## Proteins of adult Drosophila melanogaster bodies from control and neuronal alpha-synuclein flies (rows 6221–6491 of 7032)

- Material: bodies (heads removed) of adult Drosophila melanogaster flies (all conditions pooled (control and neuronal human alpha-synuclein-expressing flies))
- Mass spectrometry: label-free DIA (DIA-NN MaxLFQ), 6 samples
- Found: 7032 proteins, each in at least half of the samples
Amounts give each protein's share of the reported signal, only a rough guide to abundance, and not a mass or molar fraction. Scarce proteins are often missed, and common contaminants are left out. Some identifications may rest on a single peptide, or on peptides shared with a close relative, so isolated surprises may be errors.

- Ythdf (YTH domain-containing family protein) [3.3 ppm]
- MED1 (Mediator of RNA polymerase II transcription subunit 1) [3.3 ppm]
- Klp59C (Kinesin-like protein Klp59C) [3.3 ppm]
- Tbce (Tubulin-specific chaperone E) [3.3 ppm]
- Dmel\CG1958 (GH24548p) [3.3 ppm]
- mmd (Mind-meld, isoform J) [3.3 ppm]
- Dmel\CG3544 (Xylulose kinase) [3.3 ppm]
- Naa60 (N-alpha-acetyltransferase 60) [3.2 ppm]
- Muc68Ca (Mucin 68Ca) [3.2 ppm]
- Pgant2 (Polypeptide N-acetylgalactosaminyltransferase 2) [3.2 ppm]
- PDZ-GEF (Dizzy isoform AII) [3.2 ppm]
- alpha-Est9 (Carboxylic ester hydrolase) [3.2 ppm]
- Snup (Snurportin-1) [3.2 ppm]
- Dmel\CG4438 (IP07252p) [3.2 ppm]
- Mrm2 (rRNA methyltransferase 2, mitochondrial) [3.2 ppm]
- Dmel\CG34199 (HDC07468) [3.2 ppm]
- Nep3 (Neprilysin-3) [3.2 ppm]
- Dmel\CG17764 (Uncharacterized protein) [3.2 ppm]
- js (Jiangshi, isoform A) [3.2 ppm]
- cg9346 (U2 snRNP-associated SURP motif-containing protein) [3.2 ppm]
- Tim17b2 (AT05822p) [3.2 ppm]
- Dmel\CG43396 (Uncharacterized protein) [3.2 ppm]
- MME1 (Mitochondrial magnesium exporter 1) [3.2 ppm]
- Dmel\CG7728 (LD38375p) [3.2 ppm]
- Zip71B (IP18018p) [3.2 ppm]
- para (Sodium channel protein para) [3.2 ppm]
- Lkb1 (Non-specific serine/threonine protein kinase) [3.2 ppm]
- Dmel\CG9147 (Uncharacterized protein, isoform A) [3.2 ppm]
- Dmel\CG11168 (Uncharacterized protein, isoform A) [3.2 ppm]
- stnA (Protein stoned-A) [3.2 ppm]
- Dmel\CG8675 (CG8675-PA) [3.2 ppm]
- Dmel\CG18302 (Lipase) [3.2 ppm]
- GlyT (Transporter) [3.2 ppm]
- Dmel\CG10874 (Uncharacterized protein, isoform D) [3.2 ppm]
- anon-WO0140519.185 (GH02649p) [3.2 ppm]
- dgt1 (KAT8 regulatory NSL complex subunit 2) [3.2 ppm]
- Dmel\CG13101 (LD06593p) [3.2 ppm]
- Dmel\CG15553 (Proton-coupled folate transporter) [3.2 ppm]
- Dmel\CG30429 (MORN repeat-containing protein 3) [3.2 ppm]
- Pgant3 (Polypeptide N-acetylgalactosaminyltransferase 3) [3.2 ppm]
- bigmax (Bigmax) [3.2 ppm]
- Spn88Eb (CG6687 protein) [3.1 ppm]
- Smurf (E3 ubiquitin-protein ligase Smurf1) [3.1 ppm]
- qua (Villin-like protein quail) [3.1 ppm]
- Dmel\CG33965 (RT07682p) [3.1 ppm]
- eap (4'-phosphopantetheinyl transferase) [3.1 ppm]
- oxt (Xylosyltransferase oxt) [3.1 ppm]
- Tmep (IP17403p) [3.1 ppm]
- Su(H) (Suppressor of hairless protein) [3.1 ppm]
- Teh3 (RT03134p) [3.1 ppm]
- Syt4 (FI18813p1) [3.1 ppm]
- Hez (LSM12 homolog B) [3.1 ppm]
- Mitf (MIP04163p) [3.1 ppm]
- Dmel\CG12499 (Nucleolar pre-ribosomal-associated protein 1) [3.1 ppm]
- Dmel\CG8726 (PX domain-containing protein kinase-like protein) [3.1 ppm]
- CG13382 (Procollagen-proline 4-dioxygenase) [3.1 ppm]
- lectin-21Cb (Lectin-21Cb) [3.1 ppm]
- Cdk7 (Cell division protein kinase 7) [3.1 ppm]
- Dmel\CG14671 (Vacuolar ATPase assembly protein VMA22) [3.1 ppm]
- hay (General transcription and DNA repair factor IIH helicase/translocase subunit XPB) [3.1 ppm]
- Rlip (RalA-binding protein 1) [3.1 ppm]
- Edem1 (alpha-1,2-Mannosidase) [3.1 ppm]
- vir (Protein virilizer) [3.1 ppm]
- Dmel\CG34021 (GEO02358p1) [3.1 ppm]
- Hou (Houki) [3.1 ppm]
- Lar (Tyrosine-protein phosphatase Lar) [3.1 ppm]
- Stlk (STE20-related kinase adapter protein stlk) [3.1 ppm]
- Dmel\CG5653 (Amino_oxidase domain-containing protein) [3 ppm]
- Dmel\CG12081 (LD20420p) [3 ppm]
- Ip259 (Ribosome biogenesis protein NSA2 homolog) [3 ppm]
- nSMase (Putative neutral sphingomyelinase) [3 ppm]
- Dmel\CG14696 (Arrestin_C domain-containing protein) [3 ppm]
- tweek (Tweek, isoform J) [3 ppm]
- barc (Barricade, isoform A) [3 ppm]
- ea (Serine protease ea) [3 ppm]
- anon-WO0140519.253 (GH18016p) [3 ppm]
- pippin (RH09188p) [3 ppm]
- Dmel\CG10907 (Spliceosome-associated protein CWC27 homolog) [3 ppm]
- CG11673 (Uncharacterized protein) [3 ppm]
- Asator (Tau-tubulin kinase homolog Asator) [3 ppm]
- Pldn (Biogenesis of lysosome-related organelles complex 1 subunit 6) [3 ppm]
- CT26106 (Uncharacterized protein, isoform B) [3 ppm]
- Wdr24 (GATOR2 complex protein Wdr24) [3 ppm]
- anon-WO0118547.111 (Uncharacterized protein, isoform C) [3 ppm]
- Dmel\CG13390 (Mitochondrial ribosome-associated GTPase 2) [3 ppm]
- SA1 (LD34181p) [3 ppm]
- Adcy1 (Adenylate cyclase 1) [3 ppm]
- DmDM19DC4Z (FI08533p) [3 ppm]
- gi7297470 (Uncharacterized protein, isoform A) [3 ppm]
- CG15447 (LD23009p) [3 ppm]
- Rubicon (Rubicon, isoform A) [3 ppm]
- Dmel\CG32708 (Activator of basal transcription 1) [3 ppm]
- CG8611 (Probable ATP-dependent RNA helicase CG8611) [3 ppm]
- Dmel\CG9550 (Sulfotransfer_1 domain-containing protein) [3 ppm]
- tbrd-2 (IP14655p) [3 ppm]
- Diap2 (Death-associated inhibitor of apoptosis 2) [3 ppm]
- Cyp4ad1 (Probable cytochrome P450 4ad1) [3 ppm]
- nsl1 (Non-specific lethal 1, isoform M) [2.9 ppm]
- FBXL9 (Uncharacterized protein, isoform B) [2.9 ppm]
- Def (Defensin) [2.9 ppm]
- beag (Beag) [2.9 ppm]
- Dmel\CG30026 (Integumentary mucin C.1-like) [2.9 ppm]
- A16 (LD10135p) [2.9 ppm]
- Eip93F (Ecdysone-induced protein 93F, isoform C) [2.9 ppm]
- Dmel\CG7992 (LP07257p) [2.9 ppm]
- EG:BACR25B3.6 (RE44620p) [2.9 ppm]
- Dmel\CG10516 (AT20211p) [2.9 ppm]
- Dmel\CG6304 (GH09088p) [2.9 ppm]
- ckn (Caskin, isoform B) [2.9 ppm]
- Mterf4 (RE18748p) [2.9 ppm]
- Dmel\CG30047 (FXNA-like protease) [2.9 ppm]
- qless (All trans-polyprenyl-diphosphate synthase PDSS1) [2.9 ppm]
- CG34141-RA (FI12857p) [2.9 ppm]
- Dmel\CG8746 (FI22935p1) [2.9 ppm]
- conu (Rho GTPase-activating protein conundrum) [2.9 ppm]
- Grip91 (Gamma-tubulin complex component 3) [2.9 ppm]
- Dmel\CG9003 (Uncharacterized protein, isoform B) [2.9 ppm]
- Dmel\CG12241 (RUN and TBC1 domain-containing protein 3) [2.9 ppm]
- scpr-A (SCP-containing protein A) [2.9 ppm]
- Oatp30B (Organic anion transporting polypeptide 30B, isoform A) [2.9 ppm]
- EG:125H10.1 (SD17974p) [2.9 ppm]
- Syf2 (Pre-mRNA-splicing factor Syf2) [2.9 ppm]
- ssh (Protein phosphatase Slingshot) [2.9 ppm]
- ERR (Estrogen-related receptor splice variant) [2.9 ppm]
- snz (FI21262p1) [2.9 ppm]
- Dmel\CG30369 (IP04473p) [2.9 ppm]
- Dmel\CG42855 (Uncharacterized protein) [2.9 ppm]
- Syt7 (Synaptotagmin 7, isoform A) [2.9 ppm]
- Root (Rootletin, isoform D) [2.9 ppm]
- CstF64 (Cleavage stimulation factor 64 kD subunit) [2.9 ppm]
- IKKepsilon (FI05319p) [2.9 ppm]
- Aduk (Serine/threonine-protein kinase ULK3) [2.9 ppm]
- CG15512 (Uncharacterized protein, isoform A) [2.9 ppm]
- Dmel\CG32454 (AMP_N domain-containing protein) [2.9 ppm]
- CG13372 (LD21943p) [2.9 ppm]
- MFS12 (Putative inorganic phosphate cotransporter) [2.8 ppm]
- IntS4 (Integrator complex subunit 4) [2.8 ppm]
- Pex13 (Peroxin-13) [2.8 ppm]
- anon-WO02059370.11 (MIP16853p) [2.8 ppm]
- Dmel\CG5376 (Uncharacterized protein) [2.8 ppm]
- Dmel\CG17199 (Uncharacterized protein) [2.8 ppm]
- tun (Protein N-terminal glutamine amidohydrolase) [2.8 ppm]
- RhoGAP18B (Rho GTPase activating protein at 18B, isoform C) [2.8 ppm]
- Mat89Ba (Nucleolar protein 6) [2.8 ppm]
- Dmel\CG2854 (EG:BACH48C10.2 protein) [2.8 ppm]
- wash (WASH complex subunit 1) [2.8 ppm]
- Listericin (FI09243p) [2.8 ppm]
- cnk (Connector enhancer of KSR protein CNK) [2.8 ppm]
- Dmel\CG11586 (LD44732p) [2.8 ppm]
- Dmel\CG44013 (Uncharacterized protein, isoform B) [2.8 ppm]
- AAF46535 (GH05177p) [2.8 ppm]
- form3 (Formin 3, isoform B) [2.8 ppm]
- OtopLb (GH01206p) [2.8 ppm]
- Diap1 (Death-associated inhibitor of apoptosis 1) [2.8 ppm]
- Dmel\CG11262 (CitMHS domain-containing protein) [2.8 ppm]
- Cyp49a1 (Probable cytochrome P450 49a1) [2.8 ppm]
- CG3527 (Ribosomal RNA small subunit methyltransferase NEP1) [2.8 ppm]
- MYPT-75D (LD46604p) [2.8 ppm]
- Pex2 (Peroxin 2) [2.8 ppm]
- ms(3)76Ca (Male sterile (3) 76Ca) [2.8 ppm]
- Efa6 (PH and SEC7 domain-containing protein) [2.8 ppm]
- Dmel\CG32459 (FI06051p) [2.8 ppm]
- c-SP48 (GH06673p) [2.8 ppm]
- tgy (Twiggy, isoform C) [2.8 ppm]
- Dmel\CG13531 (Uncharacterized protein, isoform B) [2.8 ppm]
- hng3 (Hinge3, isoform A) [2.8 ppm]
- cactin (Splicing factor Cactin) [2.8 ppm]
- ima (LD36653p) [2.8 ppm]
- Trf4-1 (Non-canonical poly(A) RNA polymerase protein Trf4-1) [2.8 ppm]
- stau (Maternal effect protein staufen) [2.8 ppm]
- Dmel\CG14314 (AT04491p) [2.8 ppm]
- Dmel\CG12320 (AAR2 splicing factor homolog) [2.8 ppm]
- Spn43Aa (Serpin 43Aa) [2.8 ppm]
- Dmel\CG2875 (LD21615p) [2.7 ppm]
- Map60 (LD02709p) [2.7 ppm]
- EG:BACN32G11.2 (EG:BACN32G11.2 protein) [2.7 ppm]
- NEST:bs19a11 (GEO11850p1) [2.7 ppm]
- Dmel\CG15483 (Uncharacterized protein) [2.7 ppm]
- eys (Protein eyes shut) [2.7 ppm]
- Cdk1 (Cyclin-dependent kinase 1) [2.7 ppm]
- Atg101 (Autophagy-related protein 101) [2.7 ppm]
- Debcl (BG1) [2.7 ppm]
- Syx16 (Syntaxin 16) [2.7 ppm]
- Sdhaf3 (Succinate dehydrogenase assembly factor 3, mitochondrial) [2.7 ppm]
- Dmel\CG5614 (FI08029p) [2.7 ppm]
- CG10055 (Protein SHQ1 homolog) [2.7 ppm]
- Pcf11 (Pre-mRNA cleavage complex 2 protein Pcf11) [2.7 ppm]
- BCAS2 (Pre-mRNA-splicing factor SPF27) [2.7 ppm]
- tub (Protein Tube) [2.7 ppm]
- GlcAT-P (Galactosylgalactosylxylosylprotein 3-beta-glucuronosyltransferase P) [2.7 ppm]
- velo (LD13895p) [2.7 ppm]
- Dmel\CG13544 (AT20903p) [2.7 ppm]
- Tsp42Eo (Tetraspanin) [2.7 ppm]
- Btk (Tyrosine-protein kinase Btk) [2.7 ppm]
- RluA-2 (Pseudouridylate synthase RPUSD2) [2.7 ppm]
- Cpr92F (Cuticular protein 92F) [2.7 ppm]
- Dmel\CG34301 (GEO11065p1) [2.7 ppm]
- cg11777 (Peptidyl-prolyl cis-trans isomerase) [2.7 ppm]
- Dmel\CG8516 (Uncharacterized protein) [2.7 ppm]
- Rexo5 (LD29573p) [2.7 ppm]
- Dmel\CG13280 (Trans-1,2-dihydrobenzene-1,2-diol dehydrogenase) [2.7 ppm]
- Alp11 (Alkaline phosphatase) [2.7 ppm]
- Pde11 (Dual 3',5'-cyclic-AMP and -GMP phosphodiesterase 11) [2.7 ppm]
- Eph (Receptor protein-tyrosine kinase) [2.7 ppm]
- Ten-m (Teneurin-m) [2.7 ppm]
- CG14230 (Probable RNA-binding protein CG14230) [2.7 ppm]
- CSN8 (COP9 signalosome complex subunit 8) [2.7 ppm]
- Dmel\CG3520 (FI21439p1) [2.7 ppm]
- REPTOR (Protein CREBRF homolog) [2.7 ppm]
- Dmel\CG1965 (LD29489p) [2.7 ppm]
- Cad87A (Cadherin-87A) [2.7 ppm]
- Trf2 (TATA box-binding protein-like 1) [2.7 ppm]
- YL-1 (Vacuolar protein sorting-associated protein 72 homolog) [2.7 ppm]
- GatC (Glutamyl-tRNA(Gln) amidotransferase subunit C, mitochondrial) [2.7 ppm]
- BcDNA:AT13539 (AT13539p) [2.6 ppm]
- Fadd (Fas-associated death domain protein) [2.6 ppm]
- Dmel\CG34295 (Peptidase S1 domain-containing protein) [2.6 ppm]
- Socs44A (LP02169p) [2.6 ppm]
- CG2614 (eEF1A lysine and N-terminal methyltransferase homolog) [2.6 ppm]
- CG10341 (H/ACA ribonucleoprotein complex non-core subunit NAF1) [2.6 ppm]
- Cyp301a1 (Probable cytochrome P450 301a1, mitochondrial) [2.6 ppm]
- BcDNA:AT08275 (5'-Nucleotidase C-terminal domain-containing protein) [2.6 ppm]
- Atf-2 (LP09747p) [2.6 ppm]
- pepCG2111 (Aminopeptidase) [2.6 ppm]
- Dmel\CG5026 (LD06050p) [2.6 ppm]
- Start1 (Steroidogenic acute regulatory protein-like) [2.6 ppm]
- Dmel\CG3995 (Regulatory protein zeste) [2.6 ppm]
- yip3 (FI08136p) [2.6 ppm]
- CG6659 (C-mannosyltransferase dpy-19 homolog) [2.6 ppm]
- Hsp67Ba (Heat shock protein 67B1) [2.6 ppm]
- Ipk2 (Kinase) [2.6 ppm]
- shakB (Innexin shaking-B) [2.6 ppm]
- Dmel\CG11257 (Cytochrome-b5 reductase) [2.6 ppm]
- Hayan (Serine protease Hayan) [2.6 ppm]
- Mpp6 (GEO07784p1) [2.6 ppm]
- CG13241 (Uncharacterized protein, isoform B) [2.6 ppm]
- Clamp (Transcription factor Clamp) [2.6 ppm]
- Vti1b (FI17308p1) [2.6 ppm]
- IPIP (Inositol phosphatase interacting protein, isoform A) [2.6 ppm]
- CG15785 (Uncharacterized protein, isoform C) [2.6 ppm]
- Dmel\CG5623 (AT10995p) [2.6 ppm]
- Dmel\CG15125 (Uncharacterized protein, isoform B) [2.6 ppm]
- morgue (E2 ubiquitin-conjugating enzyme) [2.6 ppm]
- GNBP1 (Gram-negative bacteria-binding protein 1) [2.6 ppm]
- ttk (Protein tramtrack, alpha isoform) [2.6 ppm]
- kin17 (FI03293p) [2.6 ppm]
- Cdc2rk (Cdc2-related kinase) [2.6 ppm]
- EG:8D8.4 (EG:8D8.4 protein) [2.6 ppm]
- Flacc (Fl(2)d-associated complex component) [2.6 ppm]
- InR (Insulin-like receptor) [2.6 ppm]
- Dmel\CG6191 (Uncharacterized protein, isoform C) [2.6 ppm]
- sno (Protein strawberry notch) [2.6 ppm]
- Asun (Protein asunder) [2.6 ppm]
- lectin-37Da (C-type lectin 37Da) [2.6 ppm]
- Mfap1 (Microfibrillar-associated protein 1) [2.5 ppm]
- CG15413 (Uncharacterized protein, isoform A) [2.5 ppm]
- Mgrn1 (RING-type E3 ubiquitin transferase) [2.5 ppm]
- CG9801 (PP2C-like domain-containing protein CG9801) [2.5 ppm]
- Dmel\CG12795 (LD41381p) [2.5 ppm]
- rad50 (DNA repair protein RAD50) [2.5 ppm]
- PGRP-SD (Peptidoglycan-recognition protein SD) [2.5 ppm]
- Dmel\CG8478 (Uncharacterized protein, isoform D) [2.5 ppm]
- raskol (Ras GTPase-activating protein raskol) [2.5 ppm]
- Dmel\CG9123 (FI12409p) [2.5 ppm]
- EMSY (BRCA2-interacting transcriptional repressor EMSY) [2.5 ppm]
- Dmel\CG15818 (LP02603p) [2.5 ppm]
- GIIIspla2 (Phosphatidylcholine 2-acylhydrolase) [2.5 ppm]
- EG:103E12.3 (Glycosyltransferase family 92 protein) [2.5 ppm]
- Dmel\CG5850 (Uncharacterized protein, isoform G) [2.5 ppm]
- Mettl2 (tRNA N(3)-methylcytidine methyltransferase Mettl2) [2.5 ppm]
- Dmel\CG13367 (EG:115C2.8 protein) [2.5 ppm]